**Proteome of neuromelanin-like granules shed by tyrosinase-expressing human SH-SY5Y cells, 24 h collection (rows 1–117 of 1875)**

SH-SY5Y is a human neuroblastoma line often used as a stand-in for dopaminergic neurons. The TR8TY8 derivative carries an inducible tyrosinase gene. Tyrosinase oxidises tyrosine and catecholamines to quinones, which polymerise into a dark pigment that resembles the neuromelanin of substantia nigra neurons. Pigmented granules released into the culture medium over 24 h were pelleted from the supernatant by centrifugation and analysed as a whole.

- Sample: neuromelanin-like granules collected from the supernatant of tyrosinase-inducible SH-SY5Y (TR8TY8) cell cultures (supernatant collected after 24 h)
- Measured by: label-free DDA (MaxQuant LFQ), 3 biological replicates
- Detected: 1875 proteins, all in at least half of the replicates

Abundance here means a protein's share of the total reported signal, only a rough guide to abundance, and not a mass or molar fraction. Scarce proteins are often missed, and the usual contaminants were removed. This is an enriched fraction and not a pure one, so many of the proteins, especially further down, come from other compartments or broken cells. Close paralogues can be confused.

{"gene": "H2BC3/H2BC21/H2BC17/…", "accession": "P33778", "protein": "Histone H2B type 1-B", "abundance (%)": 7.5, "annotated in": "nucleus and chromosome"}
{"gene": "H3-7", "accession": "Q5TEC6", "protein": "Histone H3-7", "abundance (%)": 7, "annotated in": "nucleus and chromosome"}
{"gene": "H2AC18/H2AC11/H2AC14/…", "accession": "Q6FI13", "protein": "Histone H2A type 2-A", "abundance (%)": 6.5, "annotated in": "nucleus and chromosome"}
{"gene": "H4C1", "accession": "P62805", "protein": "Histone H4", "abundance (%)": 5.5, "annotated in": "nucleus and chromosome"}
{"gene": "ACTB/ACTG1", "accession": "P60709", "protein": "Actin, cytoplasmic 1", "abundance (%)": 2.4, "annotated in": "cytoplasm and cytoskeleton"}
{"gene": "H2BC13/H2BC9/H2BC15/…", "accession": "Q99880", "protein": "Histone H2B type 1-L", "abundance (%)": 2.1, "annotated in": "nucleus and chromosome"}
{"gene": "HSPA5", "accession": "P11021", "protein": "Endoplasmic reticulum chaperone BiP", "abundance (%)": 1.5, "annotated in": "endoplasmic reticulum and melanosome"}
{"gene": "HSP90B1", "accession": "P14625", "protein": "Endoplasmin", "abundance (%)": 1.4, "annotated in": "endoplasmic reticulum and sarcoplasmic reticulum lumen"}
{"gene": "PHB2", "accession": "Q99623", "protein": "Prohibitin-2", "abundance (%)": 1.2, "annotated in": "mitochondrion and cytoplasm"}
{"gene": "CANX", "accession": "P27824", "protein": "Calnexin", "abundance (%)": 0.85, "annotated in": "endoplasmic reticulum and mitochondrion"}
{"gene": "TUBA1B/TUBA1C/TUBA8", "accession": "P68363", "protein": "Tubulin alpha-1B chain", "abundance (%)": 0.84, "annotated in": "cytoplasm and cytoskeleton"}
{"gene": "GAPDH", "accession": "P04406", "protein": "Glyceraldehyde-3-phosphate dehydrogenase", "abundance (%)": 0.83, "annotated in": "cytoplasm and cytosol"}
{"gene": "HSPD1", "accession": "P10809", "protein": "60 kDa heat shock protein, mitochondrial", "abundance (%)": 0.82, "annotated in": "mitochondrion"}
{"gene": "PDIA6", "accession": "Q15084", "protein": "Protein disulfide-isomerase A6", "abundance (%)": 0.78, "annotated in": "endoplasmic reticulum and cell membrane"}
{"gene": "ATP5F1A", "accession": "P25705", "protein": "ATP synthase F(1) complex subunit alpha, mitochondrial", "abundance (%)": 0.76, "annotated in": "mitochondrion and cell membrane"}
{"gene": "ATP5F1B", "accession": "P06576", "protein": "ATP synthase F(1) complex subunit beta, mitochondrial", "abundance (%)": 0.73, "annotated in": "mitochondrion"}
{"gene": "HSP90AA1", "accession": "P07900", "protein": "Heat shock protein HSP 90-alpha", "abundance (%)": 0.73, "annotated in": "nucleus and cytoplasm"}
{"gene": "TUBB", "accession": "P07437", "protein": "Tubulin beta chain", "abundance (%)": 0.6, "annotated in": "cytoplasm and cytoskeleton"}
{"gene": "UBC/UBB", "accession": "P0CG48", "protein": "Polyubiquitin-C", "abundance (%)": 0.6, "annotated in": "cytoplasm and nucleus"}
{"gene": "PHB1", "accession": "P35232", "protein": "Prohibitin 1", "abundance (%)": 0.58, "annotated in": "mitochondrion and nucleus"}
{"gene": "VDAC1", "accession": "P21796", "protein": "Non-selective voltage-gated ion channel VDAC1", "abundance (%)": 0.57, "annotated in": "mitochondrion and cell membrane"}
{"gene": "TUBB4B", "accession": "P68371", "protein": "Tubulin beta-4B chain", "abundance (%)": 0.55, "annotated in": "cytoplasm and cytoskeleton"}
{"gene": "SLC25A5", "accession": "P05141", "protein": "ADP/ATP translocase 2", "abundance (%)": 0.54, "annotated in": "mitochondrion and membrane"}
{"gene": "EEF1A2", "accession": "Q05639", "protein": "Elongation factor 1-alpha 2", "abundance (%)": 0.53, "annotated in": "endoplasmic reticulum"}
{"gene": "H1-4/H1-2/H1-3", "accession": "P10412", "protein": "Histone H1.4", "abundance (%)": 0.52, "annotated in": "nucleus and chromosome"}
{"gene": "P4HB", "accession": "P07237", "protein": "Protein disulfide-isomerase", "abundance (%)": 0.49, "annotated in": "endoplasmic reticulum and melanosome"}
{"gene": "TYR", "accession": "P14679", "protein": "Tyrosinase", "abundance (%)": 0.48, "annotated in": "melanosome membrane and melanosome"}
{"gene": "H1-5", "accession": "P16401", "protein": "Histone H1.5", "abundance (%)": 0.47, "annotated in": "nucleus and chromosome"}
{"gene": "PDIA3", "accession": "P30101", "protein": "Protein disulfide-isomerase A3", "abundance (%)": 0.46, "annotated in": "endoplasmic reticulum and melanosome"}
{"gene": "PDIA4", "accession": "P13667", "protein": "Protein disulfide-isomerase A4", "abundance (%)": 0.44, "annotated in": "endoplasmic reticulum and melanosome"}
{"gene": "SLC25A3", "accession": "Q00325", "protein": "Solute carrier family 25 member 3", "abundance (%)": 0.43, "annotated in": "mitochondrion"}
{"gene": "HNRNPU", "accession": "Q00839", "protein": "Heterogeneous nuclear ribonucleoprotein U", "abundance (%)": 0.42, "annotated in": "nucleus and chromosome"}
{"gene": "CALR", "accession": "P27797", "protein": "Calreticulin", "abundance (%)": 0.41, "annotated in": "endoplasmic reticulum and cytoplasm"}
{"gene": "SERPINH1", "accession": "P50454", "protein": "Serpin H1", "abundance (%)": 0.41, "annotated in": "endoplasmic reticulum"}
{"gene": "PPIB", "accession": "P23284", "protein": "Peptidyl-prolyl cis-trans isomerase B", "abundance (%)": 0.4, "annotated in": "virion and endoplasmic reticulum"}
{"gene": "GANAB", "accession": "Q14697", "protein": "Neutral alpha-glucosidase AB", "abundance (%)": 0.4, "annotated in": "endoplasmic reticulum and Golgi"}
{"gene": "SLC25A6", "accession": "P12236", "protein": "ADP/ATP translocase 3", "abundance (%)": 0.37, "annotated in": "mitochondrion and membrane"}
{"gene": "PRKCSH", "accession": "P14314", "protein": "Glucosidase 2 subunit beta", "abundance (%)": 0.32, "annotated in": "endoplasmic reticulum"}
{"gene": "HNRNPA2B1", "accession": "P22626", "protein": "Heterogeneous nuclear ribonucleoproteins A2/B1", "abundance (%)": 0.32, "annotated in": "nucleus and nucleoplasm"}
{"gene": "HNRNPC", "accession": "G3V4C1", "protein": "Heterogeneous nuclear ribonucleoprotein C", "abundance (%)": 0.3, "annotated in": ""}
{"gene": "EEF1A1/EEF1A1P5", "accession": "P68104", "protein": "Elongation factor 1-alpha 1", "abundance (%)": 0.3, "annotated in": "cytoplasm and nucleus"}
{"gene": "HSPB1", "accession": "P04792", "protein": "Heat shock protein beta-1", "abundance (%)": 0.29, "annotated in": "cytoplasm and nucleus"}
{"gene": "VDAC2", "accession": "P45880", "protein": "Non-selective voltage-gated ion channel VDAC2", "abundance (%)": 0.28, "annotated in": "mitochondrion and membrane"}
{"gene": "SRP72", "accession": "O76094", "protein": "Signal recognition particle subunit SRP72", "abundance (%)": 0.28, "annotated in": "cytoplasm and endoplasmic reticulum"}
{"gene": "HSP90AB1/HSP90AB3P", "accession": "P08238", "protein": "Heat shock protein HSP 90-beta", "abundance (%)": 0.27, "annotated in": "cytoplasm and melanosome"}
{"gene": "HSPA8", "accession": "P11142", "protein": "Heat shock cognate 71 kDa protein", "abundance (%)": 0.24, "annotated in": "cytoplasm and melanosome"}
{"gene": "RTN4", "accession": "Q9NQC3", "protein": "Reticulon-4", "abundance (%)": 0.24, "annotated in": "endoplasmic reticulum and cell membrane"}
{"gene": "RPN2", "accession": "P04844", "protein": "Dolichyl-diphosphooligosaccharide--protein glycosyltransferase subunit 2", "abundance (%)": 0.23, "annotated in": "endoplasmic reticulum"}
{"gene": "SRSF3", "accession": "P84103", "protein": "Serine/arginine-rich splicing factor 3", "abundance (%)": 0.23, "annotated in": "nucleus and cytoplasm"}
{"gene": "C1QBP", "accession": "Q07021", "protein": "Complement component 1 Q subcomponent-binding protein, mitochondrial", "abundance (%)": 0.23, "annotated in": "mitochondrion and nucleus"}
{"gene": "RPL7A", "accession": "P62424", "protein": "Large ribosomal subunit protein eL8", "abundance (%)": 0.22, "annotated in": "cytoplasm"}
{"gene": "YWHAE", "accession": "P62258", "protein": "14-3-3 protein epsilon", "abundance (%)": 0.21, "annotated in": "nucleus and cytoplasm"}
{"gene": "HNRNPK", "accession": "P61978", "protein": "Heterogeneous nuclear ribonucleoprotein K", "abundance (%)": 0.21, "annotated in": "cytoplasm and nucleus"}
{"gene": "PKM", "accession": "P14618", "protein": "Pyruvate kinase PKM", "abundance (%)": 0.2, "annotated in": "cytoplasm and nucleus"}
{"gene": "H2AZ2/H2AZ1", "accession": "Q71UI9", "protein": "Histone H2A.V", "abundance (%)": 0.2, "annotated in": "nucleus and chromosome"}
{"gene": "LMNB1", "accession": "P20700", "protein": "Lamin-B1", "abundance (%)": 0.2, "annotated in": "nucleus"}
{"gene": "HNRNPA1/HNRNPA1L3/HNRNPA1L2", "accession": "P09651", "protein": "Heterogeneous nuclear ribonucleoprotein A1", "abundance (%)": 0.19, "annotated in": "nucleus and cytoplasm"}
{"gene": "MACROH2A1", "accession": "O75367", "protein": "Core histone macro-H2A.1", "abundance (%)": 0.19, "annotated in": "nucleus and chromosome"}
{"gene": "CALU", "accession": "O43852", "protein": "Calumenin", "abundance (%)": 0.18, "annotated in": "endoplasmic reticulum and Golgi"}
{"gene": "RPL7", "accession": "P18124", "protein": "Large ribosomal subunit protein uL30", "abundance (%)": 0.18, "annotated in": "cytoplasm"}
{"gene": "RPL13", "accession": "P26373", "protein": "Large ribosomal subunit protein eL13", "abundance (%)": 0.18, "annotated in": "cytoplasm"}
{"gene": "ENO1", "accession": "P06733", "protein": "Alpha-enolase", "abundance (%)": 0.17, "annotated in": "cytoplasm and cell membrane"}
{"gene": "RAB1B/RAB1C", "accession": "Q9H0U4", "protein": "Ras-related protein Rab-1B", "abundance (%)": 0.17, "annotated in": "cytoplasm and membrane"}
{"gene": "RPLP0/RPLP0P6", "accession": "P05388", "protein": "Large ribosomal subunit protein uL10", "abundance (%)": 0.17, "annotated in": "nucleus and cytoplasm"}
{"gene": "RPL6", "accession": "Q02878", "protein": "Large ribosomal subunit protein eL6", "abundance (%)": 0.17, "annotated in": "cytoplasm and cytosol"}
{"gene": "DDOST", "accession": "P39656", "protein": "Dolichyl-diphosphooligosaccharide--protein glycosyltransferase 48 kDa subunit", "abundance (%)": 0.16, "annotated in": "endoplasmic reticulum"}
{"gene": "RPN1", "accession": "P04843", "protein": "Dolichyl-diphosphooligosaccharide--protein glycosyltransferase subunit 1", "abundance (%)": 0.16, "annotated in": "endoplasmic reticulum and melanosome"}
{"gene": "RPS3", "accession": "P23396", "protein": "Small ribosomal subunit protein uS3", "abundance (%)": 0.16, "annotated in": "cytoplasm and nucleus"}
{"gene": "STOML2", "accession": "Q9UJZ1", "protein": "Stomatin-like protein 2, mitochondrial", "abundance (%)": 0.16, "annotated in": "cell membrane and mitochondrion"}
{"gene": "RPSA/RPSA2", "accession": "P08865", "protein": "Small ribosomal subunit protein uS2", "abundance (%)": 0.15, "annotated in": "cell membrane and cytoplasm"}
{"gene": "PRDX1", "accession": "Q06830", "protein": "Peroxiredoxin-1", "abundance (%)": 0.15, "annotated in": "cytoplasm and melanosome"}
{"gene": "HNRNPH1", "accession": "P31943", "protein": "Heterogeneous nuclear ribonucleoprotein H", "abundance (%)": 0.15, "annotated in": "nucleus and nucleoplasm"}
{"gene": "ERP29", "accession": "P30040", "protein": "Endoplasmic reticulum resident protein 29", "abundance (%)": 0.15, "annotated in": "endoplasmic reticulum and melanosome"}
{"gene": "CLTC", "accession": "Q00610", "protein": "Clathrin heavy chain 1", "abundance (%)": 0.15, "annotated in": "cytoplasmic vesicle membrane and membrane"}
{"gene": "NONO", "accession": "Q15233", "protein": "Non-POU domain-containing octamer-binding protein", "abundance (%)": 0.15, "annotated in": "nucleus and nucleolus"}
{"gene": "CFL1", "accession": "P23528", "protein": "Cofilin-1", "abundance (%)": 0.15, "annotated in": "nucleus and cytoplasm"}
{"gene": "MT-CO2", "accession": "P00403", "protein": "Cytochrome c oxidase subunit 2", "abundance (%)": 0.14, "annotated in": "mitochondrion"}
{"gene": "MACROH2A2", "accession": "Q9P0M6", "protein": "Core histone macro-H2A.2", "abundance (%)": 0.14, "annotated in": "nucleus and chromosome"}
{"gene": "TFRC", "accession": "P02786", "protein": "Transferrin receptor protein 1", "abundance (%)": 0.14, "annotated in": "cell membrane and melanosome"}
{"gene": "LMAN2", "accession": "Q12907", "protein": "Vesicular integral-membrane protein VIP36", "abundance (%)": 0.14, "annotated in": "endoplasmic reticulum and Golgi"}
{"gene": "TMED10", "accession": "P49755", "protein": "Transmembrane emp24 domain-containing protein 10", "abundance (%)": 0.14, "annotated in": "endoplasmic reticulum and Golgi"}
{"gene": "SFXN1", "accession": "Q9H9B4", "protein": "Sideroflexin-1", "abundance (%)": 0.14, "annotated in": "mitochondrion"}
{"gene": "HNRNPH3", "accession": "P31942", "protein": "Heterogeneous nuclear ribonucleoprotein H3", "abundance (%)": 0.13, "annotated in": "nucleus"}
{"gene": "TMED9", "accession": "Q9BVK6", "protein": "Transmembrane emp24 domain-containing protein 9", "abundance (%)": 0.13, "annotated in": "endoplasmic reticulum and Golgi"}
{"gene": "VDAC3", "accession": "Q9Y277", "protein": "Non-selective voltage-gated ion channel VDAC3", "abundance (%)": 0.13, "annotated in": "mitochondrion and membrane"}
{"gene": "ATP5PO", "accession": "P48047", "protein": "ATP synthase peripheral stalk subunit OSCP, mitochondrial", "abundance (%)": 0.13, "annotated in": "mitochondrion"}
{"gene": "RPS13", "accession": "P62277", "protein": "Small ribosomal subunit protein uS15", "abundance (%)": 0.13, "annotated in": "cytoplasm and nucleus"}
{"gene": "SLC25A13", "accession": "Q9UJS0", "protein": "Electrogenic aspartate/glutamate antiporter SLC25A13, mitochondrial", "abundance (%)": 0.13, "annotated in": "mitochondrion"}
{"gene": "HNRNPD", "accession": "Q14103", "protein": "Heterogeneous nuclear ribonucleoprotein D0", "abundance (%)": 0.13, "annotated in": "nucleus and cytoplasm"}
{"gene": "RPL12", "accession": "P30050", "protein": "Large ribosomal subunit protein uL11", "abundance (%)": 0.13, "annotated in": "cytoplasm"}
{"gene": "CCT2", "accession": "P78371", "protein": "T-complex protein 1 subunit beta", "abundance (%)": 0.12, "annotated in": "cytoplasm"}
{"gene": "SRSF1", "accession": "Q07955", "protein": "Serine/arginine-rich splicing factor 1", "abundance (%)": 0.12, "annotated in": "cytoplasm and nucleus"}
{"gene": "ISOC1", "accession": "Q96CN7", "protein": "Isochorismatase domain-containing protein 1", "abundance (%)": 0.12, "annotated in": ""}
{"gene": "RPL14", "accession": "P50914", "protein": "Large ribosomal subunit protein eL14", "abundance (%)": 0.12, "annotated in": "cytoplasm"}
{"gene": "RUVBL1", "accession": "Q9Y265", "protein": "RuvB-like 1", "abundance (%)": 0.12, "annotated in": "nucleus and nucleoplasm"}
{"gene": "H2AC21", "accession": "Q8IUE6", "protein": "Histone H2A type 2-B", "abundance (%)": 0.12, "annotated in": "nucleus and chromosome"}
{"gene": "RPL23", "accession": "P62829", "protein": "Large ribosomal subunit protein uL14", "abundance (%)": 0.12, "annotated in": "cytoplasm"}
{"gene": "RPL27", "accession": "P61353", "protein": "Large ribosomal subunit protein eL27", "abundance (%)": 0.12, "annotated in": "cytoplasm and cytosol"}
{"gene": "YBX1", "accession": "P67809", "protein": "Y-box-binding protein 1", "abundance (%)": 0.12, "annotated in": "cytoplasm and nucleus"}
{"gene": "ATP5F1C", "accession": "P36542", "protein": "ATP synthase F(1) complex subunit gamma, mitochondrial", "abundance (%)": 0.12, "annotated in": "mitochondrion"}
{"gene": "RAB7A", "accession": "P51149", "protein": "Ras-related protein Rab-7a", "abundance (%)": 0.11, "annotated in": "cytoplasmic vesicle and phagosome membrane"}
{"gene": "RPS8", "accession": "P62241", "protein": "Small ribosomal subunit protein eS8", "abundance (%)": 0.11, "annotated in": "cytoplasm and membrane"}
{"gene": "IMMT", "accession": "Q16891", "protein": "MICOS complex subunit MIC60", "abundance (%)": 0.11, "annotated in": "mitochondrion"}
{"gene": "RPL22", "accession": "P35268", "protein": "Large ribosomal subunit protein eL22", "abundance (%)": 0.11, "annotated in": "cytoplasm"}
{"gene": "MDH2", "accession": "P40926", "protein": "Malate dehydrogenase, mitochondrial", "abundance (%)": 0.11, "annotated in": "mitochondrion"}
{"gene": "ANXA5", "accession": "P08758", "protein": "Annexin A5", "abundance (%)": 0.11, "annotated in": ""}
{"gene": "NPM1", "accession": "P06748", "protein": "Nucleophosmin", "abundance (%)": 0.11, "annotated in": "nucleus and nucleolus"}
{"gene": "RPL3", "accession": "P39023", "protein": "Large ribosomal subunit protein uL3", "abundance (%)": 0.11, "annotated in": "nucleus and nucleolus"}
{"gene": "RPL18", "accession": "Q07020", "protein": "Large ribosomal subunit protein eL18", "abundance (%)": 0.11, "annotated in": "cytoplasm and cytosol"}
{"gene": "RPS9", "accession": "P46781", "protein": "Small ribosomal subunit protein uS4", "abundance (%)": 0.11, "annotated in": "cytoplasm and nucleus"}
{"gene": "TRA2B", "accession": "P62995", "protein": "Transformer-2 protein homolog beta", "abundance (%)": 0.11, "annotated in": "nucleus"}
{"gene": "RCN2", "accession": "Q14257", "protein": "Reticulocalbin-2", "abundance (%)": 0.11, "annotated in": "endoplasmic reticulum"}
{"gene": "LMAN1", "accession": "P49257", "protein": "Protein ERGIC-53", "abundance (%)": 0.11, "annotated in": "endoplasmic reticulum and Golgi"}
{"gene": "RAB6A", "accession": "P20340", "protein": "Ras-related protein Rab-6A", "abundance (%)": 0.1, "annotated in": "Golgi and cytoplasmic vesicle"}
{"gene": "TMEM97", "accession": "Q5BJF2", "protein": "Sigma intracellular receptor 2", "abundance (%)": 0.1, "annotated in": "rough endoplasmic reticulum membrane and nucleus"}
{"gene": "SSR4", "accession": "P51571", "protein": "Translocon-associated protein subunit delta", "abundance (%)": 0.1, "annotated in": "endoplasmic reticulum"}
{"gene": "RPS18", "accession": "P62269", "protein": "Small ribosomal subunit protein uS13", "abundance (%)": 0.1, "annotated in": "cytoplasm"}

Core histones, ER chaperones (BiP, endoplasmin, calnexin, protein disulfide-isomerases) and mitochondrial ATP synthase and carrier proteins dominate the top of the list. This suggests the pellet also carries nuclear, ER and mitochondrial material from dead or damaged cells, not pigment granules alone. Tyrosinase, the transgene product that drives pigment formation, ranks among the most abundant proteins.